# Toxoplasma gondii TGGT1_212930, NifU family domain-containing protein

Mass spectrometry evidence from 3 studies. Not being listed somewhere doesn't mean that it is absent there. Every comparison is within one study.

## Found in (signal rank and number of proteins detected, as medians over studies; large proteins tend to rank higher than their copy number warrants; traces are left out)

  tachyzoites — rank 2400 of 4800 (2 studies, 2300 to 2600)

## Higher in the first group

  1% oxygen vs 21% oxygen, in parasites with wild-type TgPRO, in Toxoplasma gondii tachyzoites (RH dKU80 background) complemented with TgPRO, grown in human fibroblasts and isolated: 1.4x (n=3)
  1% oxygen vs 21% oxygen, in parasites with RNA-binding-deficient TgPRO mutant, in Toxoplasma gondii tachyzoites (RH dKU80 background) complemented with TgPRO, grown in human fibroblasts and isolated: 1.4x (n=3)